== Lysine--tRNA ligase (NCU04020) in Neurospora crassa ==

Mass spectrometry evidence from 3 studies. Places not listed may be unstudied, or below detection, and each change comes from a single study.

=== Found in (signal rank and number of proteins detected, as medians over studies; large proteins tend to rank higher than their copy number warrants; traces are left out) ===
mycelium | rank 200 of 3600 (1 study)
cultured cells | rank 210 of 3200 (2 studies, 190 to 220)
conidia | rank 310 of 3600 (1 study)